== EDN3 – Endothelin-3, Homo sapiens [P14138] ==

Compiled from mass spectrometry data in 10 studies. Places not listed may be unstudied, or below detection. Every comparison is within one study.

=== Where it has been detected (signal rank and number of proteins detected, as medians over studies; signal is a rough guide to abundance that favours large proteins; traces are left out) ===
  tear fluid — #550 of 2400 (3 studies, 480 to 1300)
  aqueous humor — #800 of 1500 (2 studies, 470 to 1100)
  cerebrospinal fluid — #750 of 1200 (4 studies, 510 to 1000)

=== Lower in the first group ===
  cerebrospinal fluid from human patients; subarachnoid hemorrhage vs control: 2.2× (n=4)